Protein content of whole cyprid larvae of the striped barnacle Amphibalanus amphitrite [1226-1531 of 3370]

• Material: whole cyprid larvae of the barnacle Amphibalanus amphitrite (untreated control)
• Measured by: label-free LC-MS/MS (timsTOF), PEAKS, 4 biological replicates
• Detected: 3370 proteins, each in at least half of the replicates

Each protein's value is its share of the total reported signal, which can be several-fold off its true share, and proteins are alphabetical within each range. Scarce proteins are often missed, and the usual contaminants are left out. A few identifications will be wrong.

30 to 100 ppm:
XP_043188293.1 (protein henna-like isoform X1); XP_043188471.1 (lon protease homolog mitochondrial-like isoform X2); XP_043188547.1 (uricase-like); XP_043188618.1 (NADH dehydrogenase [ubiquinone] 1 beta subcomplex subunit 5 mitochondrial-like); XP_043189129.1 (lysosomal alpha-mannosidase-like); XP_043189211.1 (ubiquinone biosynthesis monooxygenase COQ6 mitochondrial-like); XP_043189244.1 (troponin T skeletal muscle-like isoform X14); XP_043189630.1 (calpain-A-like isoform X3); XP_043190191.1 (phosphoglucomutase-2-like); XP_043190202.1 (chitinase-3-like protein 1); XP_043190282.1 (unconventional myosin ID-like); XP_043190345.1 (band 7 protein AGAP004871-like); XP_043190442.1 (phosphonoacetaldehyde hydrolase-like); XP_043190456.1 (acetyl-CoA acetyltransferase-like isoform X2).
XP_043191169.1 (peroxiredoxin-6-like); XP_043191214.1 (uncharacterized protein LOC122364671); XP_043191515.1 (2-oxoglutarate dehydrogenase mitochondrial-like isoform X2); XP_043191521.1 (immunoglobulin-binding protein 1b-like); XP_043191580.1 (replication protein A 70 kDa DNA-binding subunit-like); XP_043191718.1 (saccharopine dehydrogenase-like oxidoreductase); XP_043191752.1 (coatomer subunit beta-like); XP_043192364.1 (uridine 5'-monophosphate synthase-like); XP_043192812.1 (carboxypeptidase M-like isoform X5); XP_043192918.1 (ubiquitin-associated protein 2-like isoform X3); XP_043192991.1 (toll-interacting protein A-like); XP_043193074.1 (X-ray repair cross-complementing protein 5-like); XP_043193259.1 (vesicle-associated membrane protein-associated protein B-like); XP_043193298.1 (MYG1 exonuclease-like isoform X2).
XP_043193314.1 (charged multivesicular body protein 5-like); XP_043193346.1 (multifunctional procollagen lysine hydroxylase and glycosyltransferase LH3-like); XP_043193434.1 (geranylgeranyl pyrophosphate synthase-like); XP_043193468.1 (vacuolar protein sorting-associated protein VTA1 homolog isoform X2); XP_043193681.1 (cystathionine beta-synthase-like protein); XP_043193794.1 (nicotinate phosphoribosyltransferase-like isoform X4); XP_043194171.1 (atlastin-like isoform X2); XP_043194548.1 (chitooligosaccharidolytic beta-N-acetylglucosaminidase-like); XP_043194606.1 (cytochrome c1-like); XP_043194760.1 (acylpyruvase FAHD1 mitochondrial-like isoform X2); XP_043195269.1 (glutathione S-transferase 1-1-like); XP_043195564.1 (G kinase-anchoring protein 1-like); XP_043195677.1 (uncharacterized protein LOC122367006); XP_043196016.1 (cAMP-dependent protein kinase catalytic subunit 1-like).
XP_043196048.1 (uncharacterized protein ZK1073.1-like isoform X4); XP_043196190.1 (ubiquitin-fold modifier-conjugating enzyme 1); XP_043196408.1 (UDP-glucose 4-epimerase-like isoform X1); XP_043196633.1 (BSD domain-containing protein 1-like isoform X4); XP_043196747.1 (vinculin-like isoform X1); XP_043196748.1 (vinculin-like isoform X2); XP_043196749.1 (vinculin-like isoform X3); XP_043196750.1 (vinculin-like isoform X4); XP_043196751.1 (vinculin-like isoform X5); XP_043196752.1 (vinculin-like isoform X6); XP_043196763.1 (arylsulfatase I-like); XP_043196935.1 (ATPase ASNA1 homolog); XP_043197173.1 (phosphomannomutase-like isoform X2); XP_043197315.1 (vinculin-like isoform X2).
XP_043197316.1 (vinculin-like isoform X3); XP_043197475.1 (protein arginine N-methyltransferase 1-like isoform X1); XP_043197552.1 (renalase-like); XP_043197613.1 (SWI/SNF-related matrix-associated actin-dependent regulator of chromatin subfamily E member 1-like); XP_043197619.1 (protein CDV3 homolog); XP_043197673.1 (thioredoxin domain-containing protein 5 homolog); XP_043198049.1 (immunoglobulin-binding protein 1b-like); XP_043198339.1 (uncharacterized protein LOC122368464); XP_043198923.1 (5'-AMP-activated protein kinase catalytic subunit alpha-2-like isoform X4); XP_043198944.1 (S-adenosylmethionine synthase-like isoform X1); XP_043198945.1 (S-adenosylmethionine synthase-like isoform X2); XP_043199857.1 (epidermal growth factor receptor substrate 15-like 1 isoform X1); XP_043200015.1 (murinoglobulin-1-like); XP_043200032.1 (thioredoxin mitochondrial-like).
XP_043200037.1 (probable thiopurine S-methyltransferase); XP_043200150.1 (aldehyde dehydrogenase mitochondrial-like partial); XP_043200587.1 (RNA-splicing ligase RtcB homolog); XP_043200594.1 (uncharacterized protein LOC122369727); XP_043200896.1 (TAR DNA-binding protein 43-like); XP_043201093.1 (adipocyte plasma membrane-associated protein-like); XP_043201099.1 (N-acetylated-alpha-linked acidic dipeptidase 2-like isoform X4); XP_043201368.1 (sterol carrier protein 2-like isoform X3); XP_043201418.1 (chitinase-3-like protein 1); XP_043201608.1 (aldehyde dehydrogenase family 3 member B1-like isoform X4); XP_043201677.1 (uncharacterized protein LOC122370276); XP_043201828.1 (ADP-ribose pyrophosphatase mitochondrial-like); XP_043202285.1 (actin-related protein 2/3 complex subunit 3-like); XP_043202532.1 (mitochondrial import receptor subunit TOM70-like).
XP_043202944.1 (probable signal peptidase complex subunit 2); XP_043203045.1 (endophilin-A-like isoform X5); XP_043203481.1 (28S ribosomal protein S31 mitochondrial-like); XP_043204166.1 (serine/arginine repetitive matrix protein 1-like isoform X2); XP_043204213.1 (acid sphingomyelinase-like phosphodiesterase 3b); XP_043204719.1 (aminoacyl tRNA synthase complex-interacting multifunctional protein 2-like isoform X2); XP_043204721.1 (septin-2-like isoform X1); XP_043204747.1 (V-type proton ATPase subunit G-like); XP_043204985.1 (DNA replication licensing factor mcm5-like); XP_043205109.1 (src substrate cortactin-like isoform X1); XP_043205363.1 (betaine--homocysteine S-methyltransferase 1-like); XP_043205432.1 (glia maturation factor beta-like); XP_043205508.1 (mitochondrial import receptor subunit TOM70-like); XP_043206397.1 (protein DDI1 homolog 2-like isoform X1).
XP_043206574.1 (phosphomannomutase-like isoform X2); XP_043206776.1 (U1 small nuclear ribonucleoprotein A-like isoform X1); XP_043206947.1 (DE-cadherin-like partial); XP_043207497.1 (NFU1 iron-sulfur cluster scaffold homolog mitochondrial-like isoform X3); XP_043207607.1 (angiotensin-converting enzyme-like); XP_043207955.1 (mucin-5AC-like); XP_043208203.1 (nuclear pore complex protein Nup93-like isoform X2); XP_043208292.1 (39S ribosomal protein L1 mitochondrial-like); XP_043208320.1 (ataxin-2-like protein); XP_043208785.1 (phenoloxidase-activating factor 2-like); XP_043208800.1 (protein hu-li tai shao-like); XP_043208844.1 (lamina-associated polypeptide 2-like isoform X2); XP_043209237.1 (nodal modulator 1-like); XP_043209362.1 (juvenile hormone esterase-like).
XP_043209561.1 (glutathione S-transferase Mu 1-like); XP_043210240.1 (spermidine synthase-like isoform X2); XP_043210537.1 (secernin-2-like); XP_043210634.1 (phosphate carrier protein mitochondrial-like); XP_043210790.1 (PITH domain-containing protein CG6153-like); XP_043210936.1 (neural-cadherin-like isoform X2); XP_043210965.1 (neural-cadherin-like isoform X6); XP_043210983.1 (neural-cadherin-like isoform X8); XP_043211008.1 (calnexin-like isoform X2); XP_043211100.1 (cyclin-dependent kinase 1-like); XP_043211172.1 (uncharacterized protein LOC122375744); XP_043211254.1 (mannose-1-phosphate guanyltransferase beta-like isoform X2); XP_043211321.1 (angiopoietin-related protein 7-like); XP_043211695.1 (probable N-acetyltransferase san).
XP_043212053.1 (protein transport protein Sec24A-like partial); XP_043212186.1 (SNW domain-containing protein 1-like); XP_043212249.1 (eukaryotic translation initiation factor 3 subunit L-like partial); XP_043212722.1 (prolyl 4-hydroxylase subunit alpha-1-like isoform X2); XP_043212783.1 (ribosome biogenesis regulatory protein homolog isoform X2); XP_043213209.1 (serine/threonine-protein phosphatase 2B catalytic subunit 3-like); XP_043213451.1 (DNA replication licensing factor MCM7-like); XP_043213457.1 (elongation factor G mitochondrial-like isoform X1); XP_043213756.1 (actin-binding Rho-activating protein-like); XP_043213862.1 (ATP-dependent RNA helicase A protein-like isoform X1); XP_043214307.1 (asparagine--tRNA ligase cytoplasmic-like isoform X3); XP_043214370.1 (ATP-binding cassette sub-family F member 1-like); XP_043214448.1 (uncharacterized protein LOC122377916 isoform X4); XP_043214967.1 (UBX domain-containing protein 1-like).
XP_043215285.1 (tubulin polymerization-promoting protein homolog); XP_043215286.1 (tubulin polymerization-promoting protein homolog); XP_043215399.1 (protein Rae1-like); XP_043215418.1 (histone deacetylase 1-like); XP_043215740.1 (beta-ureidopropionase-like); XP_043215870.1 (C-factor-like isoform X2); XP_043216306.1 (tubulin beta chain-like); XP_043216593.1 (diphosphomevalonate decarboxylase-like); XP_043216644.1 (trans-1 2-dihydrobenzene-1 2-diol dehydrogenase-like isoform X3); XP_043217112.1 (eukaryotic initiation factor 4A-III); XP_043217165.1 (protein URE2-like); XP_043217428.1 (adenylosuccinate lyase-like); XP_043217662.1 (complexin-like partial); XP_043217744.1 (chorion peroxidase-like).
XP_043217842.1 (quinone oxidoreductase-like); XP_043217936.1 (tumor protein D54-like isoform X5); XP_043218059.1 (uncharacterized protein LOC122379719); XP_043218069.1 (asialoglycoprotein receptor 2-like); XP_043218173.1 (malignant T-cell-amplified sequence 1 homolog isoform X2); XP_043218272.1 (uncharacterized protein LOC122379817 isoform X2); XP_043218376.1 (transcription initiation factor IIB-like); XP_043218717.1 (stomatin-like protein 2 mitochondrial isoform X4); XP_043218851.1 (interleukin enhancer-binding factor 2-like isoform X3); XP_043219164.1 (acyl-coenzyme A thioesterase 9 mitochondrial-like isoform X2); XP_043219320.1 (glutathione S-transferase 1-1-like); XP_043219350.1 (C-type mannose receptor 2-like); XP_043220274.1 (E3 UFM1-protein ligase 1-like); XP_043220374.1 (14 kDa phosphohistidine phosphatase-like isoform X2).
XP_043220411.1 (sorting nexin-12-like isoform X2); XP_043220623.1 (RNA-binding protein FUS-like isoform X1); XP_043220740.1 (probable ATP-dependent RNA helicase pitchoune); XP_043220944.1 (neurofilament heavy polypeptide-like isoform X3); XP_043221013.1 (46 kDa FK506-binding nuclear protein-like); XP_043221066.1 (mucin-2-like isoform X2); XP_043221160.1 (NIF3-like protein 1); XP_043222067.1 (tumor susceptibility gene 101 protein-like); XP_043222212.1 (dnaJ protein homolog 1-like); XP_043222309.1 (scaffold attachment factor B1-like isoform X2); XP_043222830.1 (C-type mannose receptor 2-like); XP_043222885.1 (PAT complex subunit CCDC47-like isoform X3); XP_043222940.1 (ras-related protein Rab6 isoform X1); XP_043223200.1 (TATA-binding protein-associated factor 2N-like isoform X2).
XP_043223358.1 (carnitine O-palmitoyltransferase 1 liver isoform-like isoform X6); XP_043223629.1 (translocon-associated protein subunit beta-like); XP_043223676.1 (ATP-dependent RNA helicase A protein-like isoform X1); XP_043223867.1 (AP-1 complex subunit mu-1-like); XP_043224104.1 (uncharacterized protein LOC122382611 isoform X2); XP_043224237.1 (pyruvate dehydrogenase (acetyl-transferring) kinase mitochondrial-like isoform X1); XP_043224350.1 (serine/arginine repetitive matrix protein 2-like); XP_043224417.1 (trehalase-like isoform X6); XP_043224652.1 (protein Mo25-like); XP_043225056.1 (uncharacterized protein LOC122383041); XP_043225104.1 (actin-related protein 2/3 complex subunit 4); XP_043225246.1 (proteasome subunit beta type-4-like); XP_043225260.1 (bifunctional glutamate/proline--tRNA ligase-like); XP_043225685.1 (putative glucose-6-phosphate 1-epimerase).
XP_043225716.1 (ATP-binding cassette sub-family F member 2-like); XP_043226093.1 (galectin-4-like isoform X2); XP_043226096.1 (galectin-4-like isoform X5); XP_043227354.1 (NECAP-like protein CG9132); XP_043228183.1 (uncharacterized protein LOC122384649); XP_043228327.1 (angio-associated migratory cell protein-like); XP_043228338.1 (pseudouridylate synthase 7 homolog); XP_043228886.1 (actin-related protein 2/3 complex subunit 5-like); XP_043228923.1 (peroxidase-like); XP_043229184.1 (protein mago nashi homolog); XP_043229249.1 (pleckstrin homology domain-containing family F member 2-like isoform X2); XP_043229402.1 (cyclic AMP-responsive element-binding protein 1-like isoform X4); XP_043230012.1 (prostaglandin reductase 1-like isoform X3); XP_043230026.1 (delta-aminolevulinic acid dehydratase-like).
XP_043230222.1 (membrane-associated progesterone receptor component 1-like); XP_043230600.1 (methyltransferase-like 26); XP_043230796.1 (signal transducing adapter molecule 1-like isoform X2); XP_043230942.1 (long-chain-fatty-acid--CoA ligase 5-like); XP_043231593.1 (cuticle protein 16.5-like); XP_043231801.1 (serine/threonine-protein phosphatase 5-like isoform X2); XP_043232036.1 (guanine nucleotide-binding protein G(I)/G(S)/G(T) subunit beta-1-like); XP_043232308.1 (protein PRRC2C-like partial); XP_043232365.1 (ADP-dependent glucokinase-like); XP_043232497.1 (pneumococcal serine-rich repeat protein-like); XP_043232898.1 (COP9 signalosome complex subunit 3-like); XP_043233025.1 (cell migration-inducing and hyaluronan-binding protein-like); XP_043233244.1 (elongation factor Ts mitochondrial-like); XP_043233368.1 (nucleoporin p58/p45-like).
XP_043233546.1 (ras-related protein Rab-5B-like); XP_043233654.1 (nitric oxide synthase-like protein); XP_043233930.1 (MICOS complex subunit MIC27-like isoform X1); XP_043233939.1 (uncharacterized protein LOC122387639 isoform X4); XP_043234064.1 (39S ribosomal protein L1 mitochondrial-like isoform X3); XP_043234170.1 (coatomer subunit gamma-2-like); XP_043234196.1 (glutathione S-transferase Mu 1-like); XP_043234238.1 (prostaglandin reductase 1-like); XP_043234314.1 (sideroflexin-1-like isoform X1); XP_043234759.1 (arylsulfatase B-like isoform X2); XP_043235196.1 (integrin alpha-PS3-like); XP_043235285.1 (DEAD-box helicase Dbp80-like isoform X1); XP_043235361.1 (sodium/potassium-transporting ATPase subunit beta-2-like); XP_043235638.1 (coatomer subunit zeta-1-like isoform X2).
XP_043235945.1 (septin-7-like isoform X10); XP_043235972.1 (septin-7-like isoform X34); XP_043236001.1 (H/ACA ribonucleoprotein complex subunit 2-like protein isoform X2); XP_043236052.1 (uncharacterized protein LOC122388736 isoform X2); XP_043236643.1 (uncharacterized protein LOC122389047); XP_043236697.1 (ATP-dependent RNA helicase Ddx1-like); XP_043236698.1 (importin subunit alpha-4-like); XP_043236700.1 (U1 small nuclear ribonucleoprotein 70 kDa-like); XP_043236725.1 (sorbitol dehydrogenase-like); XP_043236832.1 (alpha-2-macroglobulin-like protein 1 isoform X1); XP_043236934.1 (protein canopy homolog 2-like); XP_043237147.1 (kinesin-like protein KIF2A isoform X2); XP_043237235.1 (la-related protein 1B-like isoform X1); XP_043237968.1 (charged multivesicular body protein 1a-like).
XP_043237973.1 (nuclear pore complex protein Nup153-like); XP_043237992.1 (acyl-coenzyme A thioesterase 13-like isoform X1); XP_043238129.1 (uncharacterized protein LOC122389796); XP_043238227.1 (RWD domain-containing protein 1-like); XP_043238350.1 (protein arginine N-methyltransferase 1-like isoform X1); XP_043238364.1 (branched-chain-amino-acid aminotransferase cytosolic-like); XP_043239283.1 (sorting and assembly machinery component 50 homolog); XP_043239309.1 (transcription factor BTF3 homolog 4-like); XP_043239409.1 (enhancer of rudimentary homolog); XP_043239616.1 (MYG1 exonuclease-like isoform X2); XP_043239647.1 (elastin-like); XP_043239967.1 (glycerol-3-phosphate phosphatase-like); XP_043240176.1 (protein kinase C and casein kinase substrate in neurons protein 1-like isoform X1); XP_043240201.1 (uncharacterized protein LOC122390862).
XP_043240616.1 (endoplasmic reticulum chaperone BiP-like); XP_043241102.1 (pre-mRNA-processing factor 39-like isoform X1); XP_043241281.1 (pentatricopeptide repeat-containing protein 2 mitochondrial-like); XP_043241557.1 (cold shock domain-containing protein E1-like isoform X2); XP_043241844.1 (larval cuticle protein 16/17-like); XP_043242149.1 (ribose-phosphate pyrophosphokinase 1); XP_043242151.1 (protein argonaute 18-like isoform X1); XP_043242205.1 (heterogeneous nuclear ribonucleoprotein F-like); XP_043242234.1 (nuclear protein localization protein 4 homolog isoform X2); XP_043242288.1 (larval cuticle protein 16/17-like isoform X4); XP_043242515.1 (glycogen [starch] synthase-like); XP_043242608.1 (guanine nucleotide-binding protein G(q) subunit alpha-like isoform X2); XP_043242739.1 (serine/threonine-protein kinase N2-like isoform X3); XP_043242741.1 (serine/threonine-protein kinase N-like isoform X5).
XP_043243024.1 (actin clone 403-like); XP_043243351.1 (5'-3' exonuclease PLD3-like); XP_043243441.1 (syntaxin-7-like isoform X3); XP_043243671.1 (methanethiol oxidase-like); XP_043243724.1 (signal peptidase complex catalytic subunit SEC11A-like); XP_043244023.1 (cytoplasmic dynein 1 light intermediate chain 1-like); XP_043244206.1 (cubilin-like); XP_043244412.1 (valacyclovir hydrolase-like isoform X3); XP_043244542.1 (uncharacterized protein LOC122393039 isoform X6); XP_043245024.1 (GRB10-interacting GYF protein 2-like isoform X2); XP_043245033.1 (peptidyl-prolyl cis-trans isomerase NIMA-interacting 4-like); XP_043245170.1 (venom dipeptidyl peptidase 4-like partial); XP_043245187.1 (transcriptional repressor p66-alpha-like); XP_043245666.1 (serine/threonine-protein kinase N2-like isoform X3).
XP_043245668.1 (serine/threonine-protein kinase N-like isoform X5); XP_043245810.1 (pyrroline-5-carboxylate reductase 2-like); XP_043245884.1 (RNA-binding protein Musashi homolog Rbp6-like); XP_043245951.1 (valacyclovir hydrolase-like); XP_043246117.1 (protein ROP-like isoform X2); XP_043246319.1 (double-stranded RNA-specific editase B2-like isoform X2); XP_043246498.1 (myotrophin-like); XP_043246503.1 (Na(+)/H(+) exchange regulatory cofactor NHE-RF1-like); XP_043246614.1 (bifunctional purine biosynthesis protein ATIC-like); XP_043247295.1 (branched-chain-amino-acid aminotransferase cytosolic-like); XP_043247439.1 (cAMP-dependent protein kinase catalytic subunit 1-like isoform X2); XP_043247573.1 (tubulin gamma-1 chain).